== Escherichia coli hsdR (Type I restriction enzyme EcoKI endonuclease subunit) ==

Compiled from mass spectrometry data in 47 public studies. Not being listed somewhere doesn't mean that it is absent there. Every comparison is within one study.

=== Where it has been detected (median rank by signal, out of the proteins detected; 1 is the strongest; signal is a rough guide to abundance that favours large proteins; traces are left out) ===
- cultured cells: rank 660 of 2000 (39 studies, middle half 550 to 920)
- cultured cells (Escherichia coli with Piromyces finnis): rank 590 of 1600 (1 study)
- cultured cells (Escherichia coli with Escherichia virus T7): rank 810 of 2700 (1 study)
- biofilm: rank 1600 of 2400 (1 study)

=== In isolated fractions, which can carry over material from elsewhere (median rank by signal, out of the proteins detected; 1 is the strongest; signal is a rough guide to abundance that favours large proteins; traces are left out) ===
- cultured cells, inclusion bodies: rank 260 of 1100 (1 study)
- cultured cells, insoluble fraction: rank 260 of 1100 (1 study)
- cultured cells, membrane vesicles, gradient fraction 10: rank 300 of 1100 (1 study)
- cultured cells, membrane vesicles: rank 360 of 1500 (1 study)
- cultured cells, membrane vesicles, gradient fraction 8: rank 440 of 2000 (1 study)
- cultured cells, membrane vesicles, gradient fraction 11: rank 460 of 1900 (1 study)
- cultured cells, membrane vesicles, gradient fraction 7: rank 530 of 2000 (1 study)

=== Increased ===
- miaA deletion vs wild type [extraintestinal pathogenic Escherichia coli strain UTI89 grown in LB to mid-log phase]: 1.5x (n=3)
- hfq deletion vs wild type [Escherichia coli K-12 MG1655 cells grown in Gutnick minimal medium and nitrogen-starved for 24 h]: 3.8x (n=3)
- evolved K4Me1 vs K4e parental strain [engineered formatotrophic Escherichia coli K4 strains]: 4.7x (n=3)
- evolved K4Me2 vs K4e parental strain [engineered formatotrophic Escherichia coli K4 strains]: 6.1x (n=3)

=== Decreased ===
- editing-deficient IleRS vs wild-type IleRS, both with clpB deletion and valine added [Escherichia coli K-12 cells]: 1.7x (n=4)
- valine added vs no addition, editing-deficient IleRS with clpB deletion [Escherichia coli K-12 cells]: 1.8x (n=4)
- valine added vs no addition, editing-deficient IleRS [Escherichia coli K-12 cells]: 1.8x (n=4)
- periplasmic hGH production (DsbA signal peptide) vs empty vector [Escherichia coli W3110 Δrha cells carrying a rhamnose-inducible expression vector, grown in LB]: 3.2x (n=3)
- periplasmic hGH production (OmpA signal peptide) vs empty vector [Escherichia coli W3110 Δrha cells carrying a rhamnose-inducible expression vector, grown in LB]: 2.2x (n=3)
- nanopillar surface NW-850-5 vs smooth titanium control surface [Escherichia coli K12 cells recovered from titanium discs after 24 h]: 3.4x (n=3)
- fur deletion vs wild type, aerobic growth [Escherichia coli K-12 MG1655 cells grown in MOPS glucose minimal medium]: 1.5x (n=3)
- 90 min outgrowth vs stationary phase (0 min) [Escherichia coli K-12 cells growing in LB]: 3.5x (n=2)
- nitroxoline-resistant mutant M7 vs wild type [Escherichia coli ATCC 25922 grown to early stationary phase in Mueller-Hinton broth]: 1.6x (n=4)
- nitroxoline-resistant mutant M10 vs wild type [Escherichia coli ATCC 25922 grown to early stationary phase in Mueller-Hinton broth]: 1.9x (n=4)
- corramycin (0.125x MIC) vs DMSO [Escherichia coli ATCC 25922 cells grown in LB to early stationary phase]: 2x (n=4)
- strain LY177 vs strain BW25113, both in glucose [Escherichia coli cells grown in M9 minimal medium]: 1.8x (n=3)
- tolC ybjP double deletion vs wild type, stationary phase [Escherichia coli BW25113 cells grown in Mueller Hinton broth, stationary phase]: 2.3x (n=3)

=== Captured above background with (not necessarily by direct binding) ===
- RpoB-SPA pull-down vs untagged K12 mock pull-down [anti-FLAG pull-downs from Escherichia coli K12 lysate with TEV elution]: quantified only in RpoB bait (n=3, technical repeats)
- phosphohistidine analog probe pull-down vs methyl control probe pull-down [photoaffinity probe streptavidin pull-downs from Escherichia coli K-12 lysate]: 3x (n=3)